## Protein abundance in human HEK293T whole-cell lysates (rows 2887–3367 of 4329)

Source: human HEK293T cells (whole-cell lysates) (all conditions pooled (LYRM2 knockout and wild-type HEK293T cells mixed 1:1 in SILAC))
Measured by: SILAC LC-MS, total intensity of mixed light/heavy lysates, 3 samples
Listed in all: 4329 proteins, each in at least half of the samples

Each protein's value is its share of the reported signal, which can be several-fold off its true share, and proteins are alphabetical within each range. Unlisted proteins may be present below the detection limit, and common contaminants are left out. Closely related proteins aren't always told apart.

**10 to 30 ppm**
AASS (Alpha-aminoadipic semialdehyde synthase, mitochondrial); ABCF3 (ATP-binding cassette sub-family F member 3); ABRAXAS2 (BRISC complex subunit Abraxas 2); ACBD6 (Acyl-CoA-binding domain-containing protein 6); ACOX1 (Peroxisomal acyl-coenzyme A oxidase 1); ACSL1 (Long-chain-fatty-acid--CoA ligase 1); ACTR6 (Actin-related protein 6); ACTR8 (Actin-related protein 8); ADAM10 (Disintegrin and metalloproteinase domain-containing protein 10); ADD3 (Gamma-adducin); AGO2 (Protein argonaute-2); AGTRAP (Type-1 angiotensin II receptor-associated protein); AHCTF1 (Protein ELYS); AK6 (Adenylate kinase isoenzyme 6); AKAP1 (A-kinase anchor protein 1, mitochondrial); AKAP8 (A-kinase anchor protein 8); ALDH1A2 (Retinal dehydrogenase 2); ALG1 (Chitobiosyldiphosphodolichol beta-mannosyltransferase); ALG5 (Dolichyl-phosphate beta-glucosyltransferase); ANAPC2 (Anaphase-promoting complex subunit 2); ANKRD54 (Ankyrin repeat domain-containing protein 54); ANLN (Anillin); AP2S1 (AP-2 complex subunit sigma); APIP (Methylthioribulose-1-phosphate dehydratase); APOOL (MICOS complex subunit MIC27); ARFGAP3 (ADP-ribosylation factor GTPase-activating protein 3); ARHGAP35 (Rho GTPase-activating protein 35); ARHGEF1 (Rho guanine nucleotide exchange factor 1); ARHGEF7 (Rho guanine nucleotide exchange factor 7); ARPP19 (cAMP-regulated phosphoprotein 19).
ASDURF (ASNSD1 upstream open reading frame protein); ATP1B1 (Sodium/potassium-transporting ATPase subunit beta-1); ATP5F1D (ATP synthase F(1) complex subunit delta, mitochondrial); ATP5ME (ATP synthase F(0) complex subunit e, mitochondrial); ATP6AP2 (Renin receptor); ATP6V1D (V-type proton ATPase subunit D); ATPAF1 (ATP synthase mitochondrial F1 complex assembly factor 1); ATPAF2 (ATP synthase mitochondrial F1 complex assembly factor 2); ATXN2 (Ataxin-2); BABAM2 (BRISC and BRCA1-A complex member 2); BAZ2A (Bromodomain adjacent to zinc finger domain protein 2A); BCR (Breakpoint cluster region protein); BCS1L (Mitochondrial chaperone BCS1); BMI1 (Polycomb complex protein BMI-1); BNIP1 (Vesicle transport protein SEC20); BOLA1 (BolA-like protein 1); BPHL (Serine hydrolase BPHL); BROX (BRO1 domain-containing protein BROX); BSDC1 (BSD domain-containing protein 1); C11orf54 (Ester hydrolase C11orf54); C1orf50 (Uncharacterized protein C1orf50); C4BPA (C4b-binding protein alpha chain); C6orf120 (UPF0669 protein C6orf120); C8orf33 (UPF0488 protein C8orf33); CAMK2G (Calcium/calmodulin-dependent protein kinase type II subunit gamma); CAMLG (Guided entry of tail-anchored proteins factor CAMLG); CASK (Peripheral plasma membrane protein CASK); CAST (Calpastatin); CBX8 (Chromobox protein homolog 8); CC2D1A (Coiled-coil and C2 domain-containing protein 1A).
CCDC32 (Coiled-coil domain-containing protein 32); CCDC50 (Coiled-coil domain-containing protein 50); CCDC85C (Coiled-coil domain-containing protein 85C); CCDC93 (Coiled-coil domain-containing protein 93); CCNA2 (Cyclin-A2); CD9 (CD9 antigen); CDC20 (Cell division cycle protein 20 homolog); CDC27 (Cell division cycle protein 27 homolog); CDC34 (Ubiquitin-conjugating enzyme E2 R1); CDH2 (Cadherin-2); CERT1 (Ceramide transfer protein); CHCHD6 (MICOS complex subunit MIC25); CHEK1 (Serine/threonine-protein kinase Chk1); CHMP1A (Charged multivesicular body protein 1a); CHMP3 (Charged multivesicular body protein 3); CHMP4B (Charged multivesicular body protein 4b); CLCN3 (H(+)/Cl(-) exchange transporter 3); CLGN (Calmegin); CLP1 (Polyribonucleotide 5'-hydroxyl-kinase Clp1); CMBL (Carboxymethylenebutenolidase homolog); CNOT3 (CCR4-NOT transcription complex subunit 3); CNOT6/CNOT6L (CCR4-NOT transcription complex subunit 6); CNPY3 (Protein canopy homolog 3); COA6 (Cytochrome c oxidase assembly factor 6 homolog); COG2 (Conserved oligomeric Golgi complex subunit 2); COG5 (Conserved oligomeric Golgi complex subunit 5); COQ8A (Atypical kinase COQ8A, mitochondrial); COX15 (Heme A synthase COX15); COX20 (Cytochrome c oxidase assembly protein COX20, mitochondrial); CPSF4 (Cleavage and polyadenylation specificity factor subunit 4).
CREB1/ATF1 (Cyclic AMP-responsive element-binding protein 1); CSTF2T (Cleavage stimulation factor subunit 2 tau variant); CTU1 (Cytoplasmic tRNA 2-thiolation protein 1); DAXX (Death domain-associated protein 6); DBT (Lipoamide acyltransferase component of branched-chain alpha-keto acid dehydrogenase complex, mitochondrial); DCK (Deoxycytidine kinase); DCUN1D1 (DCN1-like protein 1); DDAH2 (Putative hydrolase DDAH2); DDHD2 (Triacylglycerol hydrolase DDHD2); DESI1 (Desumoylating isopeptidase 1); DHTKD1 (2-oxoadipate dehydrogenase complex component E1); DHX33 (ATP-dependent RNA helicase DHX33); DIDO1 (Death-inducer obliterator 1); DMAP1 (DNA methyltransferase 1-associated protein 1); DNAH1 (Dynein axonemal heavy chain 1); DNAJC13 (DnaJ homolog subfamily C member 13); DNAJC21 (DnaJ homolog subfamily C member 21); DNAJC3 (DnaJ homolog subfamily C member 3); DNASE2 (Deoxyribonuclease-2-alpha); DPF2 (Zinc finger protein ubi-d4); DTD1 (D-aminoacyl-tRNA deacylase 1); DUSP12 (Dual specificity protein phosphatase 12); EARS2 (Nondiscriminating glutamyl-tRNA synthetase EARS2, mitochondrial); ECT2 (Protein ECT2); EED (Polycomb protein EED); EGLN1 (Egl nine homolog 1); EHMT2 (Histone-lysine N-methyltransferase EHMT2); EIF4E2 (Eukaryotic translation initiation factor 4E type 2); EIF4G3 (Eukaryotic translation initiation factor 4 gamma 3); ELOVL5 (Very long chain fatty acid elongase 5).
EMC10 (ER membrane protein complex subunit 10); ENDOD1 (Endonuclease domain-containing 1 protein); ENOPH1 (Enolase-phosphatase E1); EP300 (Histone acetyltransferase p300); EP400 (E1A-binding protein p400); ERI3 (ERI1 exoribonuclease 3); ESS2 (Splicing factor ESS-2 homolog); ETHE1 (Persulfide dioxygenase ETHE1, mitochondrial); ETNK1 (Ethanolamine kinase 1); EXOC8 (Exocyst complex component 8); FAM114A2 (Protein FAM114A2); FHL3 (Four and a half LIM domains protein 3); FKBP14 (Peptidyl-prolyl cis-trans isomerase FKBP14); FKBP15 (FK506-binding protein 15); FKBP7 (Peptidyl-prolyl cis-trans isomerase FKBP7); FLNC (Filamin-C); FN3KRP (Ketosamine-3-kinase); FOCAD (Focadhesin); FOXC1 (Forkhead box protein C1); FRG1 (Protein FRG1); FSAF1 (40S small subunit processome assembly factor 1); FTSJ1 (tRNA (cytidine(32)/guanosine(34)-2'-O)-methyltransferase); FXN (Frataxin, mitochondrial); GAK (Cyclin-G-associated kinase); GALM (Galactose mutarotase); GALNT7 (N-acetylgalactosaminyltransferase 7); GBA1 (Lysosomal acid glucosylceramidase); GCAT (2-amino-3-ketobutyrate coenzyme A ligase, mitochondrial); GCDH (Glutaryl-CoA dehydrogenase, mitochondrial); GCLC (Glutamate--cysteine ligase catalytic subunit).
GET1 (Guided entry of tail-anchored proteins factor 1); GET4 (Golgi to ER traffic protein 4 homolog); GFER (FAD-linked sulfhydryl oxidase ALR); GFUS (GDP-L-fucose synthase); GGCT (Gamma-glutamylcyclotransferase); GLG1 (Golgi apparatus protein 1); GLMP (Glycosylated lysosomal membrane protein); GMDS (GDP-mannose 4,6 dehydratase); GNG12 (Guanine nucleotide-binding protein G(I)/G(S)/G(O) subunit gamma-12); GOLIM4 (Golgi integral membrane protein 4); GOSR2 (Golgi SNAP receptor complex member 2); GPAA1 (GPI-anchor transamidase component GPAA1); GPALPP1 (GPALPP motifs-containing protein 1); GPATCH11 (G patch domain-containing protein 11); GPX4 (Phospholipid hydroperoxide glutathione peroxidase GPX4); GRIK4/GRIK5 (Glutamate receptor ionotropic, kainate 4); GSTZ1 (Maleylacetoacetate isomerase); GTF2E1 (General transcription factor IIE subunit 1); GTF3C3 (General transcription factor 3C polypeptide 3); GTF3C4 (General transcription factor 3C polypeptide 4); GUK1 (Guanylate kinase); GUSB (Beta-glucuronidase); HARS2 (Histidine--tRNA ligase, mitochondrial); HAUS3 (HAUS augmin-like complex subunit 3); HDHD2 (Haloacid dehalogenase-like hydrolase domain-containing protein 2); HEATR5B (HEAT repeat-containing protein 5B); HELZ (Probable helicase with zinc finger domain); HINT3 (Adenosine 5'-monophosphoramidase HINT3); HMCES (Abasic site processing protein HMCES); HOOK1 (Protein Hook homolog 1).
IKBKG (NF-kappa-B essential modulator); INPPL1 (Phosphatidylinositol 3,4,5-trisphosphate 5-phosphatase 2); INTS1 (Integrator complex subunit 1); INTS13 (Integrator complex subunit 13); INTS2 (Integrator complex subunit 2); INTS5 (Integrator complex subunit 5); INTS7 (Integrator complex subunit 7); IPO11 (Importin-11); IRAK1 (Interleukin-1 receptor-associated kinase 1); IRF6 (Interferon regulatory factor 6); ITGA5 (Integrin alpha-5); JMJD4 (2-oxoglutarate and iron-dependent oxygenase JMJD4); JMJD6 (Bifunctional arginine demethylase and lysyl-hydroxylase JMJD6); KAT7 (Histone acetyltransferase KAT7); KGD4 (Alpha-ketoglutarate dehydrogenase component 4); KIDINS220 (Kinase D-interacting substrate of 220 kDa); KIF3A (Kinesin-like protein KIF3A); KIF7 (Kinesin-like protein KIF7); KIN (DNA/RNA-binding protein KIN17); KLC4 (Kinesin light chain 4); KLHDC4 (Kelch domain-containing protein 4); KPNA1 (Importin subunit alpha-5); LAMB1 (Laminin subunit beta-1); LGALSL (Galectin-related protein); LGMN (Legumain); LIPA (Lysosomal acid lipase/cholesteryl ester hydrolase); LMAN2L (VIP36-like protein); LNPK (Endoplasmic reticulum junction formation protein lunapark); LRATD2 (Protein LRATD2); LSM1 (U6 snRNA-associated Sm-like protein LSm1).
LSM12 (Protein LSM12); LSM2 (U6 snRNA-associated Sm-like protein LSm2); MACF1 (Microtubule-actin cross-linking factor 1, isoforms 1/2/3/4/5); MAD2L2 (Mitotic spindle assembly checkpoint protein MAD2B); MAP2K7 (Dual specificity mitogen-activated protein kinase kinase 7); MAP4K5 (Mitogen-activated protein kinase kinase kinase kinase 5); MAP7D1 (MAP7 domain-containing protein 1); MAPKAPK3 (MAP kinase-activated protein kinase 3); MARK2/MARK1 (Serine/threonine-protein kinase MARK2); MAVS (Mitochondrial antiviral-signaling protein); MAX (Protein max); MCAT (Malonyl-CoA-acyl carrier protein transacylase, mitochondrial); MECP2 (Methyl-CpG-binding protein 2); MED1 (Mediator of RNA polymerase II transcription subunit 1); MED29 (Mediator of RNA polymerase II transcription subunit 29); MED9 (Mediator of RNA polymerase II transcription subunit 9); MEN1 (Menin); METTL2A/METTL2B (tRNA N(3)-cytidine methyltransferase METTL2A); MFF (Mitochondrial fission factor); MGAT2 (Alpha-1,6-mannosyl-glycoprotein 2-beta-N-acetylglucosaminyltransferase); MGME1 (Mitochondrial genome maintenance exonuclease 1); MICALL1 (MICAL-like protein 1); MNAT1 (CDK-activating kinase assembly factor MAT1); MPDU1 (Mannose-P-dolichol utilization defect 1 protein); MPG (DNA-3-methyladenine glycosylase); MPZL1 (Myelin protein zero-like protein 1); MRFAP1 (MORF4 family-associated protein 1); MRPL1 (Large ribosomal subunit protein uL1m); MRPL2 (Large ribosomal subunit protein uL2m); MRPL24 (Large ribosomal subunit protein uL24m).
MRPL4 (Large ribosomal subunit protein uL4m); MRPL41 (Large ribosomal subunit protein mL41); MRPL54 (Large ribosomal subunit protein mL54); MRPS18C (Small ribosomal subunit protein bS18m); MRPS33 (Small ribosomal subunit protein mS33); MSI1 (RNA-binding protein Musashi homolog 1); MTHFS (5-formyltetrahydrofolate cyclo-ligase); MTMR1 (Phosphatidylinositol-3-phosphate phosphatase MTMR1); MTMR2 (Phosphatidylinositol-3,5-bisphosphate 3-phosphatase MTMR2); MVB12A (Multivesicular body subunit 12A); MVD (Diphosphomevalonate decarboxylase); MYDGF (Myeloid-derived growth factor); MYL6B (Myosin light chain 6B); NAA20 (N-alpha-acetyltransferase 20); NAA35 (N-alpha-acetyltransferase 35, NatC auxiliary subunit); NCAPG2 (Condensin-2 complex subunit G2); NCBP2 (Nuclear cap-binding protein subunit 2); NCBP3 (Nuclear cap-binding protein subunit 3); NCS1 (Neuronal calcium sensor 1); NDC1 (Nucleoporin NDC1); NDUFA11 (NADH dehydrogenase [ubiquinone] 1 alpha subcomplex subunit 11); NDUFB1 (NADH dehydrogenase [ubiquinone] 1 beta subcomplex subunit 1); NDUFB6 (NADH dehydrogenase [ubiquinone] 1 beta subcomplex subunit 6); NDUFC2 (NADH dehydrogenase [ubiquinone] 1 subunit C2); NDUFS6 (NADH dehydrogenase [ubiquinone] iron-sulfur protein 6, mitochondrial); NELFA (Negative elongation factor A); NELFCD (Negative elongation factor C/D); NFATC2IP (NFATC2-interacting protein); NHERF2 (Na(+)/H(+) exchange regulatory cofactor NHE-RF2); NIPBL (Nipped-B-like protein).
NIPSNAP3A (Protein NipSnap homolog 3A); NLE1 (Notchless protein homolog 1); NME3 (Nucleoside diphosphate kinase 3); NOL12 (Nucleolar protein 12); NOM1 (Nucleolar MIF4G domain-containing protein 1); NRF1 (Nuclear respiratory factor 1); NSMCE2 (E3 SUMO-protein ligase NSE2); NUB1 (NEDD8 ultimate buster 1); NUBPL (Iron-sulfur cluster transfer protein NUBPL); NUDT1 (Oxidized purine nucleoside triphosphate hydrolase); NUDT19 (Acyl-coenzyme A diphosphatase NUDT19); NUDT3 (Diphosphoinositol polyphosphate phosphohydrolase 1); NUF2 (Kinetochore protein Nuf2); NUMB (Protein numb homolog); NUP35 (Nucleoporin NUP35); NUP42 (Nucleoporin NUP42); OBSL1 (Obscurin-like protein 1); OCRL (Inositol polyphosphate 5-phosphatase OCRL); ODR4 (Protein odr-4 homolog); OS9 (Protein OS-9); OTULIN (Ubiquitin thioesterase otulin); OXNAD1 (Oxidoreductase NAD-binding domain-containing protein 1); PAAF1 (Proteasomal ATPase-associated factor 1); PAF1 (RNA polymerase II-associated factor 1 homolog); PBX2 (Pre-B-cell leukemia transcription factor 2); PDCD2 (Programmed cell death protein 2); PDCD2L (Programmed cell death protein 2-like); PDHX (Pyruvate dehydrogenase protein X component, mitochondrial); PDLIM3 (PDZ and LIM domain protein 3); PDP1 ([Pyruvate dehydrogenase [acetyl-transferring]]-phosphatase 1, mitochondrial).
PDPR (Pyruvate dehydrogenase phosphatase regulatory subunit, mitochondrial); PEF1 (Peflin); PICALM (Phosphatidylinositol-binding clathrin assembly protein); PIGK (GPI-anchor transamidase); PIK3R4 (Phosphoinositide 3-kinase regulatory subunit 4); PKN1 (Serine/threonine-protein kinase N1); PLA2G4A (Cytosolic phospholipase A2); PLS1 (Plastin-1); PMM2 (Phosphomannomutase 2); POLE2 (DNA polymerase epsilon subunit 2); POLG (DNA polymerase subunit gamma-1); POLR1G (DNA-directed RNA polymerase I subunit RPA34); POLR3B (DNA-directed RNA polymerase III subunit RPC2); POLR3C (DNA-directed RNA polymerase III subunit RPC3); POLR3E (DNA-directed RNA polymerase III subunit RPC5); POLR3G (DNA-directed RNA polymerase III subunit RPC7); POM121C (Nuclear envelope pore membrane protein POM 121C); PON2 (Serum paraoxonase/arylesterase 2); POP7 (Ribonuclease P protein subunit p20); PPFIBP1 (Liprin-beta-1); PPIL2 (RING-type E3 ubiquitin-protein ligase PPIL2); PPP1R10 (Serine/threonine-protein phosphatase 1 regulatory subunit 10); PPP1R11 (E3 ubiquitin-protein ligase PPP1R11); PPP2R5C (Serine/threonine-protein phosphatase 2A 56 kDa regulatory subunit gamma isoform); PPP3R1 (Calcineurin subunit B type 1); PPP4R3A (Serine/threonine-protein phosphatase 4 regulatory subunit 3A); PPP6R1 (Serine/threonine-protein phosphatase 6 regulatory subunit 1); PRKAA1 (5'-AMP-activated protein kinase catalytic subunit alpha-1); PRKAB1 (5'-AMP-activated protein kinase subunit beta-1); PRPSAP1 (Phosphoribosyl pyrophosphate synthase-associated protein 1).
PRRC2B (Protein PRRC2B); PRXL2A (Peroxiredoxin-like 2A); PSMG2 (Proteasome assembly chaperone 2); PTBP2 (Polypyrimidine tract-binding protein 2); PTBP3 (Polypyrimidine tract-binding protein 3); PTER (N-acetyltaurine hydrolase); PUM2 (Pumilio homolog 2); PVR (Poliovirus receptor); PYM1 (Partner of Y14 and mago); QPRT (Nicotinate-nucleotide pyrophosphorylase [carboxylating]); RAB23 (Ras-related protein Rab-23); RABEPK (Rab9 effector protein with kelch motifs); RABGAP1 (Rab GTPase-activating protein 1); RABL6 (Rab-like protein 6); RAI14 (Ankycorbin); RAP2B (Ras-related protein Rap-2b); RAVER2 (Ribonucleoprotein PTB-binding 2); RBM46 (Probable RNA-binding protein 46); RBM4B (RNA-binding protein 4B); RBM5 (RNA-binding protein 5); RDH14 (Retinol dehydrogenase 14); REPIN1 (DNA-binding protein REPIN1); REPS1 (RalBP1-associated Eps domain-containing protein 1); REXO2 (Oligoribonuclease, mitochondrial); RIDA (2-iminobutanoate/2-iminopropanoate deaminase); RIMOC1 (RAB7A-interacting MON1-CCZ1 complex subunit 1); RIPK1 (Receptor-interacting serine/threonine-protein kinase 1); RLIG1 (RNA ligase 1); RMDN1 (Regulator of microtubule dynamics protein 1); RMND5A (E3 ubiquitin-protein transferase RMND5A).
RNASEH2C (Ribonuclease H2 subunit C); RNF138 (E3 ubiquitin-protein ligase RNF138); RNF181 (E3 ubiquitin-protein ligase RNF181); RNGTT (mRNA-capping enzyme); RNMT (mRNA cap guanine-N(7) methyltransferase); RP2 (Protein XRP2); RPS6KA1 (Ribosomal protein S6 kinase alpha-1); RRP36 (Ribosomal RNA processing protein 36 homolog); RSL24D1 (Probable ribosome biogenesis protein RLP24); RSRC2 (Arginine/serine-rich coiled-coil protein 2); S100A11 (Protein S100-A11); SARM1 (NAD(+) hydrolase SARM1); SCLY (Selenocysteine lyase); SCOC (Short coiled-coil protein); SCRN2 (Secernin-2); SEC24B (Protein transport protein Sec24B); SENP3 (Sentrin-specific protease 3); SETD3 (Actin-histidine N-methyltransferase); SF3B4 (Splicing factor 3B subunit 4); SGTB (Small glutamine-rich tetratricopeptide repeat-containing protein beta); SH3BGRL2 (SH3 domain-binding glutamic acid-rich-like protein 2); SH3BP1 (SH3 domain-binding protein 1); SH3PXD2B (SH3 and PX domain-containing protein 2B); SHMT1 (Serine hydroxymethyltransferase, cytosolic); SLC1A3 (Excitatory amino acid transporter 1); SLC27A4 (Long-chain fatty acid transport protein 4); SLC35E1 (Solute carrier family 35 member E1); SLC39A10 (Zinc transporter ZIP10); SLC39A14 (Metal cation symporter ZIP14); SLC6A8 (Sodium- and chloride-dependent creatine transporter 1).
SMAP (Small acidic protein); SMARCA1 (SWI/SNF-related matrix-associated actin-dependent regulator of chromatin subfamily A member 1); SMYD3 (Histone-lysine N-methyltransferase SMYD3); SNAP47 (Synaptosomal-associated protein 47); SNRNP27 (U4/U6.U5 small nuclear ribonucleoprotein 27 kDa protein); SNTB2 (Beta-2-syntrophin); SNX17 (Sorting nexin-17); SPECC1L (Cytospin-A); SPINDOC (Spindlin interactor and repressor of chromatin-binding protein); SPOUT1 (28S rRNA (uridine-N(3))-methyltransferase); SPTBN2 (Spectrin beta chain, non-erythrocytic 2); SREK1 (Splicing regulatory glutamine/lysine-rich protein 1); SRFBP1 (Serum response factor-binding protein 1); STAU2 (Double-stranded RNA-binding protein Staufen homolog 2); STX8 (Syntaxin-8); STXBP1 (Syntaxin-binding protein 1); SUN2 (SUN domain-containing protein 2); SUPT7L (STAGA complex 65 subunit gamma); SUSD5 (Sushi domain-containing protein 5); TAF6 (Transcription initiation factor TFIID subunit 6); TAF7 (Transcription initiation factor TFIID subunit 7); TAMM41 (Phosphatidate cytidylyltransferase, mitochondrial); TBC1D10B (TBC1 domain family member 10B); TBC1D9B (TBC1 domain family member 9B); TBL1XR1/TBL1X/TBL1Y (F-box-like/WD repeat-containing protein TBL1XR1); TBL2 (Transducin beta-like protein 2); THOC7 (THO complex subunit 7); TK1 (Thymidine kinase, cytosolic); TLE4 (Transducin-like enhancer protein 4); TM9SF4 (Transmembrane 9 superfamily member 4).
TMA7 (Translation machinery-associated protein 7); TMEM192 (Transmembrane protein 192); TMEM209 (Transmembrane protein 209); TMX2 (Thioredoxin-related transmembrane protein 2); TOE1 (Target of EGR1 protein 1); TOP3B (DNA topoisomerase 3-beta-1); TP53I3 (Quinone oxidoreductase PIG3); TPBG (Trophoblast glycoprotein); TRAPPC8 (Trafficking protein particle complex subunit 8); TRIAP1 (TP53-regulated inhibitor of apoptosis 1); TRIM24 (Transcription intermediary factor 1-alpha); TRIP10 (Cdc42-interacting protein 4); TRMT1 (tRNA (guanine(26)-N(2))-dimethyltransferase); TRMT11 (tRNA (guanine(10)-N(2))-methyltransferase TRMT11); TRMT2A (tRNA (uracil-5-)-methyltransferase homolog A); TRMT5 (tRNA (guanine(37)-N(1))-methyltransferase); TSPAN3 (Tetraspanin-3); TSSC4 (U5 small nuclear ribonucleoprotein TSSC4); TTC5 (Tetratricopeptide repeat protein 5); TTC6 (Tetratricopeptide repeat protein 6); UBE2H (Ubiquitin-conjugating enzyme E2 H); UBE2R2 (Ubiquitin-conjugating enzyme E2 R2); UBE3A (Ubiquitin-protein ligase E3A); UBE3C (Ubiquitin-protein ligase E3C); UBFD1 (Ubiquitin domain-containing protein UBFD1); UBL7 (Ubiquitin-like protein 7); URM1 (Ubiquitin-related modifier 1); USP22 (Ubiquitin carboxyl-terminal hydrolase 22); USP47 (Ubiquitin carboxyl-terminal hydrolase 47); UTRN (Utrophin).
VCPIP1 (Deubiquitinating protein VCPIP1); VIRMA (Protein virilizer homolog); VKORC1L1 (Vitamin K epoxide reductase complex subunit 1-like protein 1); VMP1 (Vacuole membrane protein 1); VPS11 (Vacuolar protein sorting-associated protein 11 homolog); VTI1B (Vesicle transport through interaction with t-SNAREs homolog 1B); WAC (WW domain-containing adapter protein with coiled-coil); WARS2 (Tryptophan--tRNA ligase, mitochondrial); WASH3P/WASH2P/WASHC1/… (Putative WAS protein family homolog 3); WBP2 (WW domain-binding protein 2); WDR54 (WD repeat-containing protein 54); WDR73 (Integrator complex assembly factor WDR73); WIPI2 (WD repeat domain phosphoinositide-interacting protein 2); WIZ (Protein Wiz); XIAP (E3 ubiquitin-protein ligase XIAP); YEATS4 (YEATS domain-containing protein 4); YES1 (Tyrosine-protein kinase Yes); YJU2 (Splicing factor YJU2); YME1L1 (ATP-dependent zinc metalloprotease YME1L1); YTHDC1 (YTH domain-containing protein 1); ZC3H11A (Zinc finger CCCH domain-containing protein 11A); ZC3H8 (Zinc finger CCCH domain-containing protein 8); ZC3HC1 (Zinc finger C3HC-type protein 1); ZCCHC9 (Zinc finger CCHC domain-containing protein 9); ZMAT2 (Zinc finger matrin-type protein 2); ZMYM3 (Zinc finger MYM-type protein 3); ZNF22 (Zinc finger protein 22); ZNF346 (Zinc finger protein 346); ZNF622 (Cytoplasmic 60S subunit biogenesis factor ZNF622); ZNF768 (Zinc finger protein 768).
ZWINT (Outer kinetochore KNL1 complex subunit ZWINT).